CL 70:2

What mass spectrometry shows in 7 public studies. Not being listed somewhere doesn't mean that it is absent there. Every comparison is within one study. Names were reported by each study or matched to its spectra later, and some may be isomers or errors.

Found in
- Huh7 cells (Homo sapiens) [1 study]
- GSC 8-11 cells (Homo sapiens) [1 study]
- BT-549 cells (Homo sapiens) [1 study]
- sciatic nerve (Mus musculus) [1 study]
- kidney (Mus musculus) [1 study]
- cultured cells (Mycoplasma mycoides) [1 study]
- cultured cells (Streptococcus pyogenes) [1 study]

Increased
- Streptococcus pyogenes M28PF1 cultures in THY medium | FabT mutant vs wild type, grown in THY | 42x (n=4)
- Streptococcus pyogenes M28PF1 cultures in THY-Tween medium | FabT mutant vs wild type, grown in THY-Tween | 22x (n=4)